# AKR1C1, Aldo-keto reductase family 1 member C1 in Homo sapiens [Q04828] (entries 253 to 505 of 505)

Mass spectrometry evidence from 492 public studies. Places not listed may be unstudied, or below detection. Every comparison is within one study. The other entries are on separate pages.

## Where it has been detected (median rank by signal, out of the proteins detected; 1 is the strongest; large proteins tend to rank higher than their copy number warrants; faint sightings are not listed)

- iPSC-derived neuronal cells  rank 3100 of 7600 (1 study)
- medulloblastoma  rank 3000 of 7200 (1 study)
- HFFF-TERT fibroblasts (Homo sapiens with Human betaherpesvirus 5)  rank 3200 of 7800 (1 study)
- jejunal mucosa  rank 2900 of 6400 (1 study)
- internal thoracic artery endothelial cells  rank 2000 of 3000 (1 study)
- mesenchymal stem cells  rank 3100 of 7500 (1 study)
- Huh7 cells (Homo sapiens with Severe acute respiratory syndrome coronavirus 2)  rank 2800 of 5900 (2 studies, 1100 to 4500)
- temporal lobe  rank 2200 of 3800 (1 study)
- myoblasts  rank 2100 of 3400 (1 study)
- dorsolateral prefrontal cortex  rank 2000 of 2800 (1 study)
- kidney  rank 2400 of 3900 (3 studies, 230 to 3100)
- LS174T cells  rank 2600 of 4700 (2 studies, 1100 to 4100)
- kidney cortex  rank 3000 of 6200 (1 study)
- blood neutrophils  rank 2600 of 4500 (3 studies, 2200 to 3100)
- myoblasts (Homo sapiens with Zika virus)  rank 2300 of 3300 (1 study)
- cerebral cortex  rank 3000 of 5600 (1 study)
- SeAx cells  rank 2400 of 3500 (1 study)
- iPSC-derived myoblasts  rank 3100 of 5700 (1 study)
- KG-1a cells  rank 3200 of 6000 (1 study)
- articular chondrocytes  rank 2700 of 4000 (2 studies, 420 to 4900)
- MV4-11 cells  rank 3900 of 8400 (2 studies, 3400 to 4400)
- KCNR cells  rank 4000 of 8700 (1 study)
- stem cell-derived cardiomyocyte aggregates  rank 2700 of 4000 (1 study)
- granulosa cells  rank 3200 of 5700 (1 study)
- SW480 cells  rank 3600 of 7200 (2 studies, 2000 to 5300)
- embryoid bodies  rank 4100 of 9000 (1 study)
- THP-1 cells  rank 3400 of 6100 (1 study)
- MM1 cells  rank 3400 of 5900 (1 study)
- kidney tubules  rank 3100 of 5000 (1 study)
- SW620 cells  rank 3300 of 5700 (2 studies, 1900 to 4800)
- SH-SY5Y cells  rank 4300 of 9500 (2 studies, 2700 to 5900)
- Calu-3 cells (Homo sapiens with Severe acute respiratory syndrome coronavirus 2)  rank 3900 of 7400 (3 studies, 2000 to 4400)
- heart left ventricle  rank 3400 of 5500 (1 study)
- LGG275 astrocytoma cells  rank 3500 of 5300 (1 study)
- LX-2 cells  rank 4100 of 7300 (2 studies, 3400 to 4900)
- LM2 cells  rank 4100 of 7100 (1 study)
- fibroblasts  rank 4100 of 7200 (2 studies, 3600 to 4700)
- embryonic stem cells  rank 4600 of 9000 (1 study)
- N/TERT-1 keratinocytes  rank 4100 of 6900 (1 study)
- HEL92.1.7 cells  rank 3800 of 5800 (1 study)
- MCF7 and T47D cells  rank 4300 of 7400 (1 study)
- Mast97 cells  rank 4700 of 8700 (1 study)
- cultured adipocytes  rank 4000 of 6000 (1 study)
- pancreatic tumor  rank 4500 of 7600 (1 study)
- HEK293 cells  rank 4600 of 7200 (2 studies, 3600 to 5600)
- iPSC-derived astrocytes (Homo sapiens with JC polyomavirus)  rank 4700 of 7600 (1 study)
- LS180 cells  rank 5700 of 11000 (1 study)
- iPSC-derived neural cells  rank 5000 of 8300 (1 study)
- Calu-3 cells  rank 4900 of 7400 (1 study)
- renal proximal tubular epithelial cells  rank 5000 of 7500 (1 study)
- renal proximal tubular epithelial cells (Homo sapiens with BK polyomavirus)  rank 5200 of 7500 (1 study)

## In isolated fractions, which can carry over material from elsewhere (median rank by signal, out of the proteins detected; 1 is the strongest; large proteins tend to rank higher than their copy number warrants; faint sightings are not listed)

- MIHA cells, extracellular vesicles  rank 9 of 1800 (1 study)
- MHCC97L cells, extracellular vesicles  rank 11 of 1500 (1 study)
- breast adipose tissue, extracellular vesicles  rank 25 of 2300 (1 study)
- MHCCLM3 cells, extracellular vesicles  rank 27 of 1500 (1 study)
- T98G cells, culture medium  rank 17 of 450 (1 study)
- engineered vascular tissue, soluble extract  rank 92 of 8100 (1 study)
- MHCC97L cells, culture medium  rank 34 of 1100 (1 study)
- liver, S9 fraction  rank 37 of 850 (1 study)
- engineered vascular tissue, ECM-enriched extract (guanidine)  rank 140 of 7800 (1 study)
- primary hepatocytes, culture medium  rank 47 of 870 (1 study)
- Caco-2 cells, culture medium  rank 78 of 2000 (1 study)
- nasal epithelial cells, mucus  rank 110 of 4000 (1 study)
- HepaRG cells, culture medium  rank 31 of 260 (1 study)
- bronchial epithelial cells, mucus  rank 140 of 4000 (1 study)
- liver, RIPA-soluble fraction  rank 120 of 2200 (1 study)
- H2228 cells, culture medium  rank 92 of 1300 (1 study)
- liver, low-speed pellet  rank 160 of 3600 (1 study)
- liver, RIPA-insoluble fraction  rank 110 of 1600 (1 study)
- BxPC-3 cells, culture medium  rank 140 of 2600 (1 study)
- adipocytes, culture medium  rank 150 of 1600 (1 study)
- liver, microsomes  rank 260 of 3800 (1 study)
- Huh7 cells, polysomes (Homo sapiens with Dengue virus)  rank 140 of 880 (1 study)
- Huh7 cells, polysomes (Homo sapiens with Poliovirus)  rank 150 of 990 (1 study)
- Huh7 cells, polysomes (Homo sapiens with Zika virus)  rank 150 of 960 (1 study)
- kidney machine perfusate, depleted of abundant proteins  rank 120 of 600 (1 study)
- Huh7 cells, polysomes  rank 160 of 990 (1 study)
- pancreatic cancer cell lines, cell surface  rank 300 of 3600 (1 study)
- MRC-5 cells, extracellular vesicles  rank 150 of 830 (1 study)
- bronchoalveolar lavage fluid, depleted of abundant proteins  rank 220 of 1700 (1 study)
- pancreatic cancer stem cells, culture medium  rank 210 of 1400 (1 study)
- pancreatic ductal adenocarcinoma cells, secretome  rank 320 of 3100 (1 study)
- skin, cellular extract  rank 220 of 1500 (1 study)
- blood, depleted of abundant proteins  rank 160 of 710 (1 study)
- virions (Human betaherpesvirus 5 with Homo sapiens)  rank 360 of 2800 (1 study)
- MIA PaCa-2 cells, culture medium  rank 350 of 2600 (1 study)
- frontal cortex, sarkosyl-insoluble fraction  rank 330 of 2100 (1 study)
- adipocytes, mitochondria  rank 330 of 2000 (1 study)
- virions (Zaire ebolavirus with Homo sapiens)  rank 440 of 3300 (1 study)
- breast fibroblasts, extracellular vesicles  rank 360 of 1900 (1 study)
- iPSC-derived cortical neurons, insoluble fraction  rank 610 of 3200 (1 study)
- aorta, anion exchange late peak  rank 430 of 1700 (1 study)
- urine, extracellular vesicles  rank 440 of 1700 (1 study)
- cerebral cortex, sarkosyl-insoluble fraction  rank 460 of 1800 (1 study)
- fetal cortex cerebroids, insoluble extracellular matrix fraction  rank 550 of 2500 (1 study)
- pancreatic stellate cells, culture medium  rank 520 of 2100 (1 study)
- fetal cortex cerebroids, soluble ECM fraction  rank 600 of 2800 (1 study)
- aorta, whole extract  rank 540 of 2000 (1 study)
- Huh7 cells, cytoplasm  rank 940 of 5700 (1 study)
- MDA-MB-468 cells, culture medium  rank 610 of 2400 (1 study)
- fetal cortex cerebroids, cellular CHAPS-soluble fraction  rank 660 of 2700 (1 study)
- cerebral cortex, microvessels  rank 1100 of 6100 (1 study)
- neuroblastoma xenograft, plasma membrane  rank 940 of 4200 (1 study)
- lung cancer cell lines, culture medium  rank 1000 of 4100 (1 study)
- spinal cord, synaptoneurosomes  rank 1300 of 5500 (1 study)

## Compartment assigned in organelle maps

- cytosol  iNeurons

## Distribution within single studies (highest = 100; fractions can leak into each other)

- biliary tract cancer cell lines 100, liver cancer cell lines 45, esophagus cancer cell lines 43, central nervous system cancer cell lines 29, down to skin cancer cell lines 6
- HCC70 cells 100, HCC1937 cells 44, MCF7 cells 43, HCC1954 cells 41, down to LCC2 cells 30
- cortical neurons 100, induced pluripotent stem cells 14
- hepatocytes 100, hepatic stellate cells 2, liver sinusoidal endothelial cells 1, Kupffer cells 1
- foreskin fibroblasts 100, embryoid bodies 20, embryonic stem cells 15
- foreskin fibroblasts 100, embryoid bodies 24, embryonic stem cells 18
- Caki-2 cells 100, A-498 cells 22, ACHN cells 1
- UT-7 cells 100, SET-2 cells 81, KG-1a cells 4, MM1 cells 4, down to MM6 cells 1
- RPMI-7951 cells 100, A375 cells 73, SK-MEL-3 cells 5, G-361 cells 3, down to SK-MEL-1 cells 1
- SU.86.86 cells 100, TT cells 28, COR-L24 cells 1
- foreskin fibroblasts 100
- CAL-33 cells 100, SK-N-AS cells 61, HEK293T cells 4, Jurkat cells 2
- HuH-1 cells 100, HepG2 cells 8, PLC/PRF/5 cells 4, Huh7 cells 3, down to Hep3B cells 1
- HPAC cells 100, AsPC-1 cells 54, MIA PaCa-2 cells 21, SW1990 cells 4, down to PANC-1 cells 1
- NCI-H1437 cells culture medium 100, NCI-H23 cells culture medium 1, NCI-H1975 cells culture medium 1
- NLF cells 100, NBL-S cells 42
- K562 cells 100, NOMO-1 cells 87, MOLM-16 cells 9

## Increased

- human 22Rv1 prostate cancer cells; PeS-9 (4 µM, 48 h) vs DMSO vehicle: quantified only in PeS-9 48 h (n=3)
- human A375 melanoma cells; riboflavin-deficient vs 1 µM riboflavin medium, 96 h: 3.6-fold (n=5)
- human A375 melanoma cells; riboflavin-deficient vs 1 µM riboflavin medium, 144 h: 4.1-fold (n=5)
- human ASC/TERT1 adipose-derived mesenchymal stem cells carrying an empty vector; osteogenic induction for 14 days vs growth medium (day 0), mock control cells: 4.3-fold (n=3)
- human ASC/TERT1 adipose-derived mesenchymal stem cells carrying a control shRNA vector; osteogenic induction for 14 days vs growth medium (day 0), control shRNA cells: 2.7-fold (n=3)
- primary human brain microvascular endothelial cells expanded in culture; 100 µM paraquat (24 h) vs untreated: 1.7-fold (n=3)
- human Calu-3 cells; SARS-CoV-2 infection (24 h) vs mock: 1.6-fold (n=3)
- chondrocytes freshly isolated from knee cartilage of people with osteoarthritis; high-grade (degraded) vs low-grade (intact) cartilage from the same patients: 1.4-fold (n=68)
- human CRL-1620 brain cancer cells; Plasmax vs DMEM culture medium: quantified only in Plasmax (n=3)
- normal human dermal fibroblasts cultured in vitro; conversion into adipocyte-like cells vs non-converted fibroblasts: 3.9-fold (n=6)
- adipocytes differentiated in culture from stromal vascular fraction cells of human subcutaneous adipose tissue; rosiglitazone vs solvent control: 10-fold (n=7)
- conditioned medium of human DiFi colorectal cancer cells; 3D bioreactor vs 2D plate culture, exomeres: quantified only in Exomere 3D (n=3)
- embryoid bodies differentiated from human H9 embryonic stem cells vs human H9 embryonic stem cells; embryoid body differentiation vs undifferentiated stem cells: 1.3-fold (n=3)
- embryoid bodies differentiated from human HS980 embryonic stem cells vs human HS980 embryonic stem cells; embryoid body differentiation vs undifferentiated stem cells: 1.3-fold (n=3)
- human HaCaT keratinocyte cell pellets; IL-1β vs vehicle control: 2.6-fold (n=5)
- human HAP1 cells; NAA30 knockout vs wild type: quantified only in NAA30 KO (n=4)
- human HAP1 cells; NAA35 knockout vs wild type: quantified only in NAA35 KO (n=4)
- human HAP1 cells; NAA38 knockout vs wild type: quantified only in NAA38 KO (n=4)
- human HCC827 lung adenocarcinoma cells; gefitinib-resistant HCC827/GR vs parental HCC827: quantified only in GR resistant (n=3)
- human Hep3B hepatoma cells with endogenous PNPLA3 (HiBiT-tagged); PNPLA3-I148M vs wild-type PNPLA3: 2.9-fold (n=8)
- human Hep3B hepatoma cells with endogenous PNPLA3 (HiBiT-tagged); PNPLA3-I148M vs wild-type PNPLA3, both treated with oleic acid for 16 h: 3.2-fold (n=8)
- hepatic progenitor cells (day 9 of differentiation) derived from human embryonic stem cells; HNF4A SUMO consensus motif mutant (K365R, D367A) vs wild type, at day 9: quantified only in Day 9 SUMO mutant (n=4)
- immature hepatocytes (day 16 of differentiation) derived from human embryonic stem cells; HNF4A DNA-binding domain deletion vs wild type, at day 16: 7.8-fold (n=4)
- human HT-1080 fibrosarcoma cells; elesclomol with CuCl2 vs vehicle (DMSO): 1.9-fold (n=3)
- human HT-1080 fibrosarcoma cells; RSL3 vs vehicle (DMSO): 3.4-fold (n=3)
- human hiPSC-derived Ngn2-induced neurons vs human hiPSCs; Ngn2-induced neurons (18 days) vs hiPSCs: 73-fold (n=2)
- H9 human embryonic stem cells differentiating into induced neurons by NGN2 induction; day 1 vs day 0 of neuronal differentiation: 1.9-fold (n=2)
- H9 human embryonic stem cells differentiating into induced neurons by NGN2 induction; day 2 vs day 0 of neuronal differentiation: 2.4-fold (n=2)
- H9 human embryonic stem cells differentiating into induced neurons by NGN2 induction; day 4 vs day 0 of neuronal differentiation: 2.3-fold (n=2)
- H9 human embryonic stem cells differentiating into induced neurons by NGN2 induction; day 6 vs day 0 of neuronal differentiation: 3-fold (n=2); this study has 3 more such comparisons
- human iPSC-derived cells carrying doxycycline-inducible NGN2, cultured feeder-free; day 7 of neuronal induction vs undifferentiated iPSCs: 25-fold (n=3)
- human iPSC-derived cells carrying doxycycline-inducible NGN2, cultured feeder-free; day 14 of neuronal induction vs undifferentiated iPSCs: 36-fold (n=3)
- human iPSC-derived cardiomyocytes; day 60 vs day 5 of maturation, cTnC D65A mutant: 3.7-fold (n=3)
- human KOLF2.1J iPSCs differentiated into neurons in culture; day 7 of neuronal differentiation vs undifferentiated iPSCs: 5-fold (n=5)
- human KOLF2.1J iPSCs differentiated into neurons in culture; day 10 of neuronal differentiation vs undifferentiated iPSCs: 8-fold (n=5)
- human KOLF2.1J iPSCs differentiated into neurons in culture; day 14 of neuronal differentiation vs undifferentiated iPSCs: 13-fold (n=5)
- human KOLF2.1J iPSCs differentiated into neurons in culture; day 21 of neuronal differentiation vs undifferentiated iPSCs: 18-fold (n=5)
- human KOLF2.1J iPSCs differentiated into neurons in culture; day 28 of neuronal differentiation vs undifferentiated iPSCs: 24-fold (n=5)
- human Ff-I01 iPSCs differentiated into hepatocyte-like cells in 2D culture; day 17 of differentiation vs day 0 iPSCs: 6.3-fold (n=2)
- human Ff-I01 iPSCs differentiated into hepatocyte-like cells in 2D culture; day 21 of differentiation vs day 0 iPSCs: 48-fold (n=3)
- human jejunal enteroids derived from adult stem cells; basal-out suspension culture vs Matrigel culture, both in differentiation medium for 6 days: 120-fold (n=4)
- human jejunal enteroids derived from adult stem cells; apical-out suspension culture vs Matrigel culture, both in differentiation medium for 6 days: 270-fold (n=4)
- human K029A melanoma cells; pitavastatin (24 h) vs DMSO, in BRAF-inhibitor resistant cells: 1.4-fold (n=3)
- human K029A melanoma cells; chronic BRAF-inhibitor resistant vs parental, both DMSO-treated: 7-fold (n=3)
- chronically BRAF-inhibitor adapted human K029A melanoma cells; pitavastatin (24 h) vs DMSO, in LacZ-expressing cells: 1.8-fold (n=3)
- lysosomes isolated by Lyso-IP from human K562 CRISPRi cells (total lysosomal extract); MYLIP knockdown vs non-targeting control: 1.5-fold (n=3)
- lysosomes isolated by Lyso-IP from human K562 CRISPRi cells (total lysosomal extract); ATP6V1E1 knockdown vs non-targeting control: 1.4-fold (n=3)
- human K562 chronic myeloid leukemia cells and their imatinib-resistant derivative ImR; imatinib-resistant ImR vs parental K562, both drug-free: 2.2-fold (n=4)
- immortalized human KM155C25 skeletal muscle satellite cells; differentiation day 1 (24 h) vs proliferating myoblasts (day -1): 2-fold (n=3)
- immortalized human KM155C25 skeletal muscle satellite cells; differentiation day 2 (48 h) vs proliferating myoblasts (day -1): 1.7-fold (n=3)
- immortalized human KM155C25 skeletal muscle satellite cells; differentiation day 3 (72 h) vs proliferating myoblasts (day -1): 1.3-fold (n=3)
- left ventricular myocardium of human hearts; HFrEF with right ventricular dysfunction vs non-failing donor hearts: 1.6-fold (n=10)
- human LM3 hepatocellular carcinoma cells; MALAT1 knockdown vs negative control: 2.2-fold (n=3)
- human LNCaP cells; compound T (48 h) vs DMSO: 2.4-fold (n=3)
- human LUHMES cells differentiated towards neurons in culture; day 15 of differentiation vs day 0, wild type: quantified only in WT day 15 (n=3)
- airway cells laser-microdissected from human lung tissue sections; fibrotic uninvolved airways vs non-fibrotic control airways: 2.4-fold (n=6)
- airway cells laser-microdissected from human lung tissue sections; fibrotic honeycomb airways vs non-fibrotic control airways: 3.9-fold (n=6)
- human MCF7 breast cancer cells; tamoxifen-resistant (TAMR) vs parental, both serum-starved and unstimulated: quantified only in TAMR 0 min (n=3)
- human MCF7 breast cancer cells; tamoxifen-resistant (TAMR) cells with 4-hydroxytamoxifen vs parental cells in normal medium: quantified only in TAMR (n=3)
- human MDA-MB-231 triple-negative breast cancer cells; TR-57 (150 nM, 48 h) vs DMSO vehicle: 2.5-fold (n=11)
- human MIA PaCa-2 pancreatic cancer cells; ERR1 shRNA vs scrambled shRNA: 1.7-fold (n=3)
- human iPSC-derived patterned motor neurons; differentiation time point 10 vs time point 1: 12-fold (n=2)
- human pancreatic ductal adenocarcinoma cells; sotorasib (5 days) vs DMSO: 1.8-fold (n=3)
- human pancreatic ductal adenocarcinoma cells; JWJ-01-306 (5 days) vs DMSO: 1.6-fold (n=3)
- pancreatic cells differentiated in vitro from human embryonic stem cell line HUES8; day 59 duct-like organoids vs day 13 pancreatic progenitors: 45-fold (n=3)
- human ReNcell neural stem cells differentiated into neurons; day 3 vs day 0 of neuronal induction, 2D culture: 2.7-fold (n=2)
- human ReNcell neural stem cells differentiated into neurons; day 8 vs day 0 of neuronal induction, 2D culture: 11-fold (n=2)
- human ReNcell neural stem cells differentiated into neurons; day 18 vs day 0 of neuronal induction, 2D culture: 13-fold (n=2)
- human ReNcell neural stem cells differentiated into neurons; day 3 vs day 0 of neuronal induction, 3D culture: 3.1-fold (n=2); this study has 2 more such comparisons
- human SW620 colorectal adenocarcinoma cells vs human SW480 colorectal adenocarcinoma cells; SW620 vs SW480 cells: 1.4-fold (n=3)

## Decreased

- extracellular vesicles isolated from human amniotic fluid; term vs second trimester gestation: 1.9-fold (n=6)
- surgically resected breast tissue from patients with triple-negative breast cancer; triple-negative breast tumor vs matched adjacent non-tumor tissue: 4.2-fold (n=9)
- brain microvessels isolated from post-mortem human cortex; development group (neonates and infants) vs children and adults: 3.1-fold (n=10)
- pan-cytokeratin-positive keratinocytes laser-microdissected from FFPE skin biopsies of people; toxic epidermal necrolysis vs healthy skin: 3.3-fold (n=5)
- esophageal biopsies from people; active eosinophilic esophagitis vs controls without active disease: 2.7-fold (n=15)
- 3D spheroids of primary human hepatocytes; serum-free substitute vs fetal bovine serum at seeding, 1 week culture: 1.7-fold (n=4)
- 3D spheroids of primary human hepatocytes; serum-free substitute vs fetal bovine serum at seeding, 2 weeks culture: 2.2-fold (n=4)
- 3D spheroids of primary human hepatocytes; serum-free substitute vs fetal bovine serum at seeding, 3 weeks culture: 2.1-fold (n=4)
- human induced pluripotent stem cells 201B7 vs human dermal fibroblasts HDF1388 in culture; iPSC 201B7 vs parental dermal fibroblasts: quantified only in Fibroblasts (n=3)
- human Ff-I01 iPSCs differentiated into hepatocyte-like cells in 2D culture; day 4 of differentiation vs day 0 iPSCs: 2-fold (n=2)
- human Ff-I01 iPSCs differentiated into hepatocyte-like cells in 2D culture; day 7 of differentiation vs day 0 iPSCs: 4.1-fold (n=3)
- human Ff-I01 iPSCs differentiated into hepatocyte-like cells in 2D culture; day 9 of differentiation vs day 0 iPSCs: 4.7-fold (n=3)
- human Ff-I01 iPSCs differentiated into hepatocyte-like cells in 2D culture; day 11 of differentiation vs day 0 iPSCs: 3-fold (n=3)
- human Ff-I01 iPSCs differentiated into hepatocyte-like cells in 2D culture; day 13 of differentiation vs day 0 iPSCs: 4.9-fold (n=3)
- human K029A melanoma cells; pitavastatin plus GGPP vs pitavastatin alone, in BRAF-inhibitor resistant cells: 1.7-fold (n=3)
- NP-40-soluble proteins of human K562 cells; heat shock (0 h recovery) vs mock shock: 1.4-fold (n=3)
- NP-40-soluble proteins of human K562 cells; heat shock (1 h recovery) vs mock shock: 1.3-fold (n=3)
- RIPA-soluble protein fraction of human liver tissue; severe alcohol-related hepatitis vs healthy liver: 2.4-fold (n=11)
- RIPA-soluble protein fraction of human liver tissue; alcohol-related cirrhosis vs healthy liver: 1.7-fold (n=11)
- human LX2 hepatic stellate cells; A-83-01 vs no inhibitor, both with TGFb: 1.7-fold (n=3)
- FACS-sorted green-labelled human M1B26 cells (transformed MCF10A derivative) vs FACS-sorted red-labelled human MCF10A breast epithelial cells; transformed M1B26 cells vs MCF10A cells: 2.8-fold (n=5)
- soluble nuclear fraction of human MB135 myoblasts with inducible PABPN1 Ala16; doxycycline-induced expanded PABPN1 (Ala16) vs vehicle: 5.2-fold (n=3)
- human RPE1 cells; RAB18 knockout vs wild type: 4.2-fold (n=3)
- in vitro differentiated human SGBS adipocytes; rosiglitazone vs DMSO (8 days): 1.6-fold (n=3)
- in vitro differentiated human SGBS adipocytes; 10 µM TBBPA vs DMSO (8 days): 1.8-fold (n=4)
- in vitro differentiated human SGBS adipocytes; 10 µM TBBPS vs DMSO (8 days): 1.5-fold (n=4)
- in vitro differentiated human SGBS adipocytes; 10 µM TCBPA vs DMSO (8 days): 1.6-fold (n=4)
- skin biopsies of human volunteers and psoriasis patients; psoriatic lesional skin vs healthy skin: 1.7-fold (n=5)
- full-thickness skin biopsies from leg wounds of healthy older adults; 2 days after wounding vs 1 day after wounding: 1.8-fold (n=14)
- full-thickness skin biopsies from leg wounds of healthy older adults; 7 days after wounding vs 1 day after wounding: 1.8-fold (n=14)
- human SKOV3-IP1 ovarian cancer cells; 500 nM decitabine vs untreated: 3.7-fold (n=3)
- human SNU475 hepatocarcinoma cells; PRDX6 knockout vs wild type: 1.6-fold (n=4)
- formalin-fixed paraffin-embedded soft tissue sarcoma tumours from patients; leiomyosarcoma vs undifferentiated pleomorphic sarcoma: 1.9-fold (n=10)
- formalin-fixed paraffin-embedded soft tissue sarcoma tumours from patients; synovial sarcoma vs undifferentiated pleomorphic sarcoma: 2.7-fold (n=8)
- culture supernatant of human THP-1 cells; TNF plus cycloheximide (24 h) vs before treatment: 1.7-fold (n=4)
- human WI-38 fibroblasts made senescent by etoposide treatment; RAD23B siRNA vs non-targeting control siRNA, in etoposide-induced senescent cells: 1.4-fold (n=4)

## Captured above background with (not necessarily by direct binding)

- anti-HA pull-downs from human A549 cells expressing HA-tagged viral proteins; HA-SARS-CoV-2 ORF3 pull-down vs control pull-down: 3.4-fold (n=4)
- anti-HA pull-downs from human A549 cells expressing HA-tagged viral proteins; HA-SARS-CoV ORF3b pull-down vs control pull-down: 2.8-fold (n=4)
- neutravidin pull-downs of biotinylated proteins from human adipocytes differentiated in culture from adipose-derived progenitor cells; PLIN1-APEX2 labeling vs negative control without H2O2, both with forskolin: 3.3-fold (n=3)
- lung tumor tissue of non-small cell lung cancer patients; probe-labelled vs no-probe control, in tumor tissue: 5.6-fold (n=10)
- streptavidin pull-downs of biotin-phenol-labeled proteins from human UW228 medulloblastoma cells expressing FRS2 fusions; FRS2-APEX2 pull-down vs FRS2-mNeonGreen no-APEX control, in serum-free medium: quantified only in APEX2 serum-free (n=3)

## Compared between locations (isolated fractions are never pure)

- Homo sapiens; embryonal carcinoma cells vs foreskin fibroblasts: quantified only in Fibroblasts (n=3)
- Homo sapiens CD4+ T cells; membrane/organelle fraction vs cytosol, resting cells: 2.3-fold lower (n=3)
- microdissected layers of human developing neocortex; cortical plate vs ventricular zone: 9.6-fold higher (n=4, technical repeats)
- Homo sapiens; cultured fibroblasts vs cultured keratinocytes: 6.5-fold higher (n=5)
- conditioned medium of human DiFi colorectal cancer cells; exomeres vs extracellular vesicle pellet, 2D culture: quantified only in EV pellet 2D (n=3)
- Homo sapiens; embryonic stem cells vs foreskin fibroblasts: quantified only in Fibroblasts (n=3)
- Homo sapiens; foreskin fibroblasts vs H9 embryonic stem cells: 6.7-fold higher (n=3)
- Homo sapiens; foreskin fibroblasts vs HS980 embryonic stem cells: 5.5-fold higher (n=3)
- Homo sapiens; hepatic stellate cells vs hepatocytes: 33-fold lower (n=3)
- Homo sapiens; HepG2 cells vs PH5CH hepatocytes: 27-fold higher (n=3)
- Homo sapiens; HLE cells vs PH5CH hepatocytes: 6.9-fold lower (n=3)
- Homo sapiens; Huh-7 Lunet hepatoma cells vs HEK293 cells: quantified only in Huh-7 Lunet (n=4)
- Homo sapiens iPSC-derived cortical neurons; neurites vs somata, wild-type ZNF804A: 2-fold higher (n=5)
- Homo sapiens; liver sinusoidal endothelial cells vs hepatocytes: 48-fold lower (n=3)
- laser-microdissected formalin-fixed paraffin-embedded lung sections from people with idiopathic pulmonary fibrosis; blood vessels vs alveoli: 14-fold higher (n=3)
- Homo sapiens skeletal muscle fibers; fast-twitch vs slow-twitch fibers, before training: 2.1-fold lower (n=5)
- Homo sapiens; fibroblast-like synoviocytes vs mesenchymal stromal cells: 11-fold higher (n=5)
- Homo sapiens; visceral vs subcutaneous adipose tissue: 1.7-fold lower (n=32)